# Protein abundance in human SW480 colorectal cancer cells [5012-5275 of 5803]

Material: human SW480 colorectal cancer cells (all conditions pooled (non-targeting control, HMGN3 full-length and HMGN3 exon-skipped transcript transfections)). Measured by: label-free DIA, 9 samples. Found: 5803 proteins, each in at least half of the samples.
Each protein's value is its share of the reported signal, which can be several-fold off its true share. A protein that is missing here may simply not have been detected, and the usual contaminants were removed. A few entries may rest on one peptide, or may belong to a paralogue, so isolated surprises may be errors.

| gene | accession | protein | abundance (ppm) |
| --- | --- | --- | --- |
| RBM4B | Q9BQ04 | RNA-binding protein 4B | 11 |
| TRIM41 | Q8WV44 | E3 ubiquitin-protein ligase TRIM41 | 11 |
| TJP3 | O95049 | Tight junction protein ZO-3 | 11 |
| SBNO1 | A3KN83 | Protein strawberry notch homolog 1 | 11 |
| STX18 | Q9P2W9 | Syntaxin-18 | 11 |
| PPM1F | P49593 | Protein phosphatase 1F | 11 |
| RMC1 | Q96DM3 | Regulator of MON1-CCZ1 complex | 11 |
| PELO | Q9BRX2 | Protein pelota homolog | 11 |
| PLTP | P55058 | Phospholipid transfer protein | 11 |
| CAMSAP1 | Q5T5Y3 | Calmodulin-regulated spectrin-associated protein 1 | 11 |
| KANSL2 | Q9H9L4 | KAT8 regulatory NSL complex subunit 2 | 11 |
| SP1 | P08047 | Transcription factor Sp1 | 11 |
| IGSF3 | O75054 | Immunoglobulin superfamily member 3 | 11 |
| SEC14L1 | Q92503 | SEC14-like protein 1 | 11 |
| TJAP1 | Q5JTD0 | Tight junction-associated protein 1 | 11 |
| RNF114 | Q9Y508 | E3 ubiquitin-protein ligase RNF114 | 11 |
| UBE2R2 | Q712K3 | Ubiquitin-conjugating enzyme E2 R2 | 11 |
| HAUS1 | Q96CS2 | HAUS augmin-like complex subunit 1 | 11 |
| GRAMD4 | Q6IC98 | GRAM domain-containing protein 4 | 11 |
| NECTIN1 | Q15223 | Nectin-1 | 11 |
| PRR12 | Q9ULL5 | Proline-rich protein 12 | 11 |
| SLC9A6 | Q92581 | Sodium/hydrogen exchanger 6 | 11 |
| GTPBP1 | O00178 | GTP-binding protein 1 | 11 |
| COMT | P21964 | Catechol O-methyltransferase | 11 |
| PKN1 | Q16512 | Serine/threonine-protein kinase N1 | 11 |
| CA9 | Q16790 | Carbonic anhydrase 9 | 11 |
| PTCD2 | Q8WV60 | Pentatricopeptide repeat-containing protein 2, mitochondrial | 11 |
| CENPU | Q71F23 | Centromere protein U | 11 |
| KDM1B | Q8NB78 | Lysine-specific histone demethylase 2 | 11 |
| PRXL2B | Q8TBF2 | Prostamide/prostaglandin F synthase | 11 |
| TRIM14 | Q14142 | Tripartite motif-containing protein 14 | 11 |
| EPS15 | P42566 | Epidermal growth factor receptor substrate 15 | 11 |
| AHCYL2 | Q96HN2 | Adenosylhomocysteinase 3 | 11 |
| FDX2 | Q6P4F2 | Ferredoxin-2, mitochondrial | 11 |
| NAB1 | Q13506 | NGFI-A-binding protein 1 | 11 |
| USF2 | Q15853 | Upstream stimulatory factor 2 | 11 |
| WDR83 | Q9BRX9 | WD repeat domain-containing protein 83 | 11 |
| RGS10 | O43665 | Regulator of G-protein signaling 10 | 11 |
| C14orf119 | Q9NWQ9 | Uncharacterized protein C14orf119 | 11 |
| MVK | Q03426 | Mevalonate kinase | 11 |
| MIIP | Q5JXC2 | Migration and invasion-inhibitory protein | 11 |
| CEP76 | Q8TAP6 | Centrosomal protein of 76 kDa | 11 |
| DOCK11 | Q5JSL3 | Dedicator of cytokinesis protein 11 | 11 |
| PARD3 | Q8TEW0 | Partitioning defective 3 homolog | 11 |
| SPC25 | Q9HBM1 | Kinetochore protein Spc25 | 11 |
| KDM4B | O94953 | Lysine-specific demethylase 4B | 11 |
| SMG8 | Q8ND04 | Nonsense-mediated mRNA decay factor SMG8 | 11 |
| SNX7 | Q9UNH6 | Sorting nexin-7 | 11 |
| PDK1 | Q15118 | [Pyruvate dehydrogenase (acetyl-transferring)] kinase isozyme 1, mitochondrial | 11 |
| OCC1 | Q8TAD7 | Overexpressed in colon carcinoma 1 protein | 11 |
| UBA52 | P62987 | Ubiquitin-ribosomal protein eL40 fusion protein | 11 |
| TENT4B | Q8NDF8 | Terminal nucleotidyltransferase 4B | 11 |
| CDK8 | P49336 | Cyclin-dependent kinase 8 | 10 |
| DPY19L4 | Q7Z388 | Probable C-mannosyltransferase DPY19L4 | 10 |
| TMEM248 | Q9NWD8 | Transmembrane protein 248 | 10 |
| LZIC | Q8WZA0 | Protein LZIC | 10 |
| HECTD1 | Q9ULT8 | E3 ubiquitin-protein ligase HECTD1 | 10 |
| FAAP100 | Q0VG06 | Fanconi anemia core complex-associated protein 100 | 10 |
| TAOK1 | Q7L7X3 | Serine/threonine-protein kinase TAO1 | 10 |
| EIF1AD | Q8N9N8 | Probable RNA-binding protein EIF1AD | 10 |
| OSBPL9 | Q96SU4 | Oxysterol-binding protein-related protein 9 | 10 |
| SLC20A2 | Q08357 | Sodium-dependent phosphate transporter 2 | 10 |
| TNFAIP2 | Q03169 | Tumor necrosis factor alpha-induced protein 2 | 10 |
| B3GNT3 | Q9Y2A9 | N-acetyllactosaminide beta-1,3-N-acetylglucosaminyltransferase 3 | 10 |
| SPRED2 | Q7Z698 | Sprouty-related, EVH1 domain-containing protein 2 | 10 |
| ERI1 | Q8IV48 | 3'-5' exoribonuclease 1 | 10 |
| ARFGAP3 | Q9NP61 | ADP-ribosylation factor GTPase-activating protein 3 | 10 |
| ARID4B | Q4LE39 | AT-rich interactive domain-containing protein 4B | 10 |
| ATE1 | O95260 | Arginyl-tRNA--protein transferase 1 | 10 |
| IRAG1 | Q9Y6F6 | Inositol 1,4,5-triphosphate receptor associated 1 | 10 |
| PPP2R5E | Q16537 | Serine/threonine-protein phosphatase 2A 56 kDa regulatory subunit epsilon isoform | 10 |
| ANKRD28 | O15084 | Serine/threonine-protein phosphatase 6 regulatory ankyrin repeat subunit A | 10 |
| UPF2 | Q9HAU5 | Regulator of nonsense transcripts 2 | 10 |
| PEX19 | P40855 | Peroxisomal biogenesis factor 19 | 10 |
| HGH1 | Q9BTY7 | Protein HGH1 homolog | 10 |
| CRB3 | Q9BUF7 | Protein crumbs homolog 3 | 10 |
| FNBP1L | Q5T0N5 | Formin-binding protein 1-like | 10 |
| GALNT4 | Q8N4A0 | Polypeptide N-acetylgalactosaminyltransferase 4 | 10 |
| CHMP7 | Q8WUX9 | Charged multivesicular body protein 7 | 10 |
| CHD6 | Q8TD26 | Chromodomain-helicase-DNA-binding protein 6 | 10 |
| MUL1 | Q969V5 | Mitochondrial ubiquitin ligase activator of NFKB 1 | 10 |
| STAT2 | P52630 | Signal transducer and activator of transcription 2 | 10 |
| TASOR2 | Q5VWN6 | Protein TASOR 2 | 10 |
| IPO11 | Q9UI26 | Importin-11 | 10 |
| ERO1B | Q86YB8 | ERO1-like protein beta | 10 |
| SEC14L2 | O76054 | SEC14-like protein 2 | 10 |
| TSC22D4 | Q9Y3Q8 | TSC22 domain family protein 4 | 10 |
| RABEP2 | Q9H5N1 | Rab GTPase-binding effector protein 2 | 10 |
| SNAPC4 | Q5SXM2 | snRNA-activating protein complex subunit 4 | 10 |
| EXOSC3 | Q9NQT5 | Exosome complex component RRP40 | 10 |
| CLASP2 | O75122 | CLIP-associating protein 2 | 10 |
| MBNL1 | Q9NR56 | Muscleblind-like protein 1 | 10 |
| MICALL1 | Q8N3F8 | MICAL-like protein 1 | 10 |
| COQ5 | Q5HYK3 | 2-methoxy-6-polyprenyl-1,4-benzoquinol methylase, mitochondrial | 10 |
| SIPA1L3 | O60292 | Signal-induced proliferation-associated 1-like protein 3 | 10 |
| FASTKD3 | Q14CZ7 | FAST kinase domain-containing protein 3, mitochondrial | 10 |
| FBXL12 | Q9NXK8 | F-box/LRR-repeat protein 12 | 9.9 |
| SMG9 | Q9H0W8 | Nonsense-mediated mRNA decay factor SMG9 | 9.9 |
| YEATS2 | Q9ULM3 | YEATS domain-containing protein 2 | 9.9 |
| FN3KRP | Q9HA64 | Ketosamine-3-kinase | 9.9 |
| UTP23 | Q9BRU9 | rRNA-processing protein UTP23 homolog | 9.9 |
| B4GALT1 | P15291 | Beta-1,4-galactosyltransferase 1 | 9.9 |
| TBC1D17 | Q9HA65 | TBC1 domain family member 17 | 9.9 |
| MUS81 | Q96NY9 | Structure-specific endonuclease subunit MUS81 | 9.9 |
| LENG8 | Q96PV6 | Leukocyte receptor cluster member 8 | 9.8 |
| ZNF703 | Q9H7S9 | Zinc finger protein 703 | 9.8 |
| ZNF217 | O75362 | Zinc finger protein 217 | 9.8 |
| ARIH2 | O95376 | E3 ubiquitin-protein ligase ARIH2 | 9.8 |
| ECSIT | Q9BQ95 | Evolutionarily conserved signaling intermediate in Toll pathway, mitochondrial | 9.8 |
| ZBTB21 | Q9ULJ3 | Zinc finger and BTB domain-containing protein 21 | 9.8 |
| DHX34 | Q14147 | Probable ATP-dependent RNA helicase DHX34 | 9.8 |
| STK11IP | Q8N1F8 | Serine/threonine-protein kinase 11-interacting protein | 9.8 |
| VPS39 | Q96JC1 | Vam6/Vps39-like protein | 9.8 |
| PAG1 | Q9NWQ8 | Phosphoprotein associated with glycosphingolipid-enriched microdomains 1 | 9.8 |
| PHLDA2 | Q53GA4 | Pleckstrin homology-like domain family A member 2 | 9.7 |
| RBIS | Q8N0T1 | Ribosomal biogenesis factor | 9.7 |
| AGO3 | Q9H9G7 | Protein argonaute-3 | 9.7 |
| TYSND1 | Q2T9J0 | Peroxisomal leader peptide-processing protease | 9.7 |
| TUBA8 | Q9NY65 | Tubulin alpha-8 chain | 9.7 |
| STK38L | Q9Y2H1 | Serine/threonine-protein kinase 38-like | 9.7 |
| NEDD1 | Q8NHV4 | Protein NEDD1 | 9.7 |
| GNAO1 | P09471 | Guanine nucleotide-binding protein G(o) subunit alpha | 9.7 |
| LIME1 | Q9H400 | Lck-interacting transmembrane adapter 1 | 9.7 |
| TP73 | O15350 | Tumor protein p73 | 9.7 |
| CSNK1G3 | Q9Y6M4 | Casein kinase I isoform gamma-3 | 9.7 |
| PRKD2 | Q9BZL6 | Serine/threonine-protein kinase D2 | 9.7 |
| POLR1F | Q3B726 | DNA-directed RNA polymerase I subunit RPA43 | 9.7 |
| VPS26C | O14972 | Vacuolar protein sorting-associated protein 26C | 9.7 |
| TRMT61A | Q96FX7 | tRNA (adenine(58)-N(1))-methyltransferase catalytic subunit TRMT61A | 9.7 |
| BCOR | Q6W2J9 | BCL-6 corepressor | 9.7 |
| ZBTB4 | Q9P1Z0 | Zinc finger and BTB domain-containing protein 4 | 9.7 |
| ZNF572 | Q7Z3I7 | Zinc finger protein 572 | 9.6 |
| ZCCHC4 | Q9H5U6 | rRNA N(6)-adenosine-methyltransferase ZCCHC4 | 9.6 |
| WDR4 | P57081 | tRNA (guanine-N(7)-)-methyltransferase non-catalytic subunit WDR4 | 9.6 |
| PMS2 | P54278 | Mismatch repair endonuclease PMS2 | 9.6 |
| WRN | Q14191 | Bifunctional 3'-5' exonuclease/ATP-dependent helicase WRN | 9.6 |
| IRAK1 | P51617 | Interleukin-1 receptor-associated kinase 1 | 9.6 |
| BIN1 | O00499 | Myc box-dependent-interacting protein 1 | 9.6 |
| ARVCF | O00192 | Splicing regulator ARVCF | 9.6 |
| ICE2 | Q659A1 | Little elongation complex subunit 2 | 9.5 |
| MALSU1 | Q96EH3 | Mitochondrial assembly of ribosomal large subunit protein 1 | 9.5 |
| DPYSL3 | Q14195 | Dihydropyrimidinase-related protein 3 | 9.5 |
| ALKBH7 | Q9BT30 | Alpha-ketoglutarate-dependent dioxygenase alkB homolog 7, mitochondrial | 9.5 |
| SLC16A2 | P36021 | Monocarboxylate transporter 8 | 9.5 |
| MED18 | Q9BUE0 | Mediator of RNA polymerase II transcription subunit 18 | 9.5 |
| SNX19 | Q92543 | Sorting nexin-19 | 9.5 |
| TSC2 | P49815 | Tuberin | 9.5 |
| SLC30A6 | Q6NXT4 | Zinc transporter 6 | 9.5 |
| ORC6 | Q9Y5N6 | Origin recognition complex subunit 6 | 9.4 |
| ZNF511 | Q8NB15 | Zinc finger protein 511 | 9.4 |
| TDP1 | Q9NUW8 | Tyrosyl-DNA phosphodiesterase 1 | 9.4 |
| TTC17 | Q96AE7 | Tetratricopeptide repeat protein 17 | 9.4 |
| DGKA | P23743 | Diacylglycerol kinase alpha | 9.4 |
| SETMAR | Q53H47 | Histone-lysine N-methyltransferase SETMAR | 9.4 |
| SURF2 | Q15527 | Surfeit locus protein 2 | 9.4 |
| EFR3A | Q14156 | Protein EFR3 homolog A | 9.3 |
| RAI14 | Q9P0K7 | Ankycorbin | 9.3 |
| IFRD1 | O00458 | Interferon-related developmental regulator 1 | 9.3 |
| KHDC4 | Q7Z7F0 | KH homology domain-containing protein 4 | 9.3 |
| CWC25 | Q9NXE8 | Pre-mRNA-splicing factor CWC25 homolog | 9.3 |
| QPRT | Q15274 | Nicotinate-nucleotide pyrophosphorylase [carboxylating] | 9.3 |
| LIN37 | Q96GY3 | Protein lin-37 homolog | 9.3 |
| PPM1A | P35813 | Protein phosphatase 1A | 9.3 |
| SOAT1 | P35610 | Sterol O-acyltransferase 1 | 9.3 |
| ELK1 | P19419 | ETS domain-containing protein Elk-1 | 9.3 |
| FN3K | Q9H479 | Fructosamine-3-kinase | 9.3 |
| ADGRG2 | Q8IZP9 | Adhesion G-protein coupled receptor G2 | 9.3 |
| MDK | P21741 | Midkine | 9.3 |
| VCAN | P13611 | Versican core protein | 9.3 |
| BRCA1 | P38398 | Breast cancer type 1 susceptibility protein | 9.2 |
| GMIP | Q9P107 | GEM-interacting protein | 9.2 |
| ZDHHC13 | Q8IUH4 | Palmitoyltransferase ZDHHC13 | 9.2 |
| RAB17 | Q9H0T7 | Ras-related protein Rab-17 | 9.2 |
| CDK5RAP2 | Q96SN8 | CDK5 regulatory subunit-associated protein 2 | 9.2 |
| DDX19A | Q9NUU7 | ATP-dependent RNA helicase DDX19A | 9.2 |
| CLDN1 | O95832 | Claudin-1 | 9.2 |
| ALG13 | Q9NP73 | UDP-N-acetylglucosamine transferase subunit ALG13 | 9.2 |
| PIGW | Q7Z7B1 | Glucosaminyl-phosphatidylinositol-acyltransferase PIGW | 9.1 |
| TRIQK | Q629K1 | Triple QxxK/R motif-containing protein | 9.1 |
| MBD4 | O95243 | Methyl-CpG-binding domain protein 4 | 9.1 |
| USP1 | O94782 | Ubiquitin carboxyl-terminal hydrolase 1 | 9.1 |
| NCOA3 | Q9Y6Q9 | Nuclear receptor coactivator 3 | 9.1 |
| PDCD7 | Q8N8D1 | Programmed cell death protein 7 | 9.1 |
| PISD | Q9UG56 | Phosphatidylserine decarboxylase proenzyme, mitochondrial | 9 |
| TRMU | O75648 | Mitochondrial tRNA-specific 2-thiouridylase 1 | 9 |
| FECH | P22830 | Ferrochelatase, mitochondrial | 9 |
| VSIR | Q9H7M9 | V-type immunoglobulin domain-containing suppressor of T-cell activation | 9 |
| USP33 | Q8TEY7 | Ubiquitin carboxyl-terminal hydrolase 33 | 9 |
| PTPRF | P10586 | Receptor-type tyrosine-protein phosphatase F | 9 |
| BOLA1 | Q9Y3E2 | BolA-like protein 1 | 9 |
| MTM1 | Q13496 | Myotubularin | 9 |
| TNIK | Q9UKE5 | TRAF2 and NCK-interacting protein kinase | 9 |
| GK | P32189 | Glycerol kinase | 9 |
| SHROOM1 | Q2M3G4 | Protein Shroom1 | 8.9 |
| EDEM3 | Q9BZQ6 | ER degradation-enhancing alpha-mannosidase-like protein 3 | 8.9 |
| LRP2 | P98164 | Low-density lipoprotein receptor-related protein 2 | 8.9 |
| DCAF11 | Q8TEB1 | DDB1- and CUL4-associated factor 11 | 8.9 |
| HOXB6 | P17509 | Homeobox protein Hox-B6 | 8.9 |
| MTNAP1 | Q9BSJ5 | Mitochondrial nucleoid-associated protein 1 | 8.9 |
| PPP1R16A | Q96I34 | Protein phosphatase 1 regulatory subunit 16A | 8.9 |
| CRMP1 | Q14194 | Dihydropyrimidinase-related protein 1 | 8.9 |
| CCNY | Q8ND76 | Cyclin-Y | 8.9 |
| CAMSAP2 | Q08AD1 | Calmodulin-regulated spectrin-associated protein 2 | 8.9 |
| TDRD3 | Q9H7E2 | Tudor domain-containing protein 3 | 8.8 |
| PGS1 | Q32NB8 | CDP-diacylglycerol--glycerol-3-phosphate 3-phosphatidyltransferase, mitochondrial | 8.8 |
| PCYOX1L | Q8NBM8 | Prenylcysteine oxidase 1-like | 8.8 |
| MCUR1 | Q96AQ8 | Mitochondrial calcium uniporter regulator 1 | 8.8 |
| PCBD1 | P61457 | Pterin-4-alpha-carbinolamine dehydratase | 8.8 |
| BRWD1 | Q9NSI6 | Bromodomain and WD repeat-containing protein 1 | 8.8 |
| GPR108 | Q9NPR9 | Protein GPR108 | 8.8 |
| DCP1B | Q8IZD4 | mRNA-decapping enzyme 1B | 8.8 |
| KCTD5 | Q9NXV2 | BTB/POZ domain-containing protein KCTD5 | 8.8 |
| CCNC | P24863 | Cyclin-C | 8.8 |
| BCLAF3 | A2AJT9 | BCLAF1 and THRAP3 family member 3 | 8.8 |
| GDAP2 | Q9NXN4 | Ganglioside-induced differentiation-associated protein 2 | 8.8 |
| RPS27A | P62979 | Ubiquitin-ribosomal protein eS31 fusion protein | 8.8 |
| TNS3 | Q68CZ2 | Tensin-3 | 8.8 |
| LRRC8E | Q6NSJ5 | Volume-regulated anion channel subunit LRRC8E | 8.7 |
| BMP7 | P18075 | Bone morphogenetic protein 7 | 8.7 |
| KMT2D | O14686 | Histone-lysine N-methyltransferase 2D | 8.7 |
| NMI | Q13287 | N-myc-interactor | 8.7 |
| SMAD3 | P84022 | Mothers against decapentaplegic homolog 3 | 8.7 |
| PANK2 | Q9BZ23 | Pantothenate kinase 2, mitochondrial | 8.6 |
| LPGAT1 | Q92604 | Acyl-CoA:lysophosphatidylglycerol acyltransferase 1 | 8.6 |
| CCDC117 | Q8IWD4 | Coiled-coil domain-containing protein 117 | 8.6 |
| ASMTL | O95671 | Probable bifunctional dTTP/UTP pyrophosphatase/methyltransferase protein | 8.6 |
| FAM83G | A6ND36 | Protein FAM83G | 8.6 |
| PYCR3 | Q53H96 | Pyrroline-5-carboxylate reductase 3 | 8.6 |
| LMBR1 | Q8WVP7 | Limb region 1 protein homolog | 8.6 |
| TYK2 | P29597 | Non-receptor tyrosine-protein kinase TYK2 | 8.6 |
| TFAP4 | Q01664 | Transcription factor AP-4 | 8.5 |
| SETDB1 | Q15047 | Histone-lysine N-methyltransferase SETDB1 | 8.5 |
| REPS1 | Q96D71 | RalBP1-associated Eps domain-containing protein 1 | 8.5 |
| PHF12 | Q96QT6 | PHD finger protein 12 | 8.5 |
| ZBTB38 | Q8NAP3 | Zinc finger and BTB domain-containing protein 38 | 8.5 |
| NHS | Q6T4R5 | Actin remodeling regulator NHS | 8.5 |
| LEF1 | Q9UJU2 | Lymphoid enhancer-binding factor 1 | 8.5 |
| UCK1 | Q9HA47 | Uridine-cytidine kinase 1 | 8.5 |
| IFITM3 | Q01628 | Interferon-induced transmembrane protein 3 | 8.5 |
| ETNK1 | Q9HBU6 | Ethanolamine kinase 1 | 8.4 |
| MPDU1 | O75352 | Mannose-P-dolichol utilization defect 1 protein | 8.4 |
| WDR91 | A4D1P6 | WD repeat-containing protein 91 | 8.4 |
| NID1 | P14543 | Nidogen-1 | 8.4 |
| RMND1 | Q9NWS8 | Required for meiotic nuclear division protein 1 homolog | 8.4 |
| RABGEF1 | Q9UJ41 | Rab5 GDP/GTP exchange factor | 8.4 |
| NFKB1 | P19838 | Nuclear factor NF-kappa-B p105 subunit | 8.4 |
| CRACR2A | Q9BSW2 | EF-hand calcium-binding domain-containing protein 4B | 8.4 |
| CPPED1 | Q9BRF8 | Serine/threonine-protein phosphatase CPPED1 | 8.3 |
| MFSD5 | Q6N075 | Molybdate-anion transporter | 8.3 |
| MTERF3 | Q96E29 | Transcription termination factor 3, mitochondrial | 8.3 |
| IGFBP7 | Q16270 | Insulin-like growth factor-binding protein 7 | 8.3 |
| DROSHA | Q9NRR4 | Ribonuclease 3 | 8.3 |
| TEAD1 | P28347 | Transcriptional enhancer factor TEF-1 | 8.3 |
| DENND4C | Q5VZ89 | DENN domain-containing protein 4C | 8.3 |
| B3GLCT | Q6Y288 | Beta-1,3-glucosyltransferase | 8.3 |
| NGRN | Q9NPE2 | Neugrin | 8.3 |
| UBL7 | Q96S82 | Ubiquitin-like protein 7 | 8.2 |
| RNF6 | Q9Y252 | E3 ubiquitin-protein ligase RNF6 | 8.2 |
| SMURF2 | Q9HAU4 | E3 ubiquitin-protein ligase SMURF2 | 8.2 |
| ARNT | P27540 | Aryl hydrocarbon receptor nuclear translocator | 8.2 |
| UBXN10 | Q96LJ8 | UBX domain-containing protein 10 | 8.2 |
| PARP12 | Q9H0J9 | Protein mono-ADP-ribosyltransferase PARP12 | 8.2 |
| FAM241A | Q8N8J7 | Uncharacterized protein FAM241A | 8.2 |
| PIP4P2 | Q8N4L2 | Type 2 phosphatidylinositol 4,5-bisphosphate 4-phosphatase | 8.2 |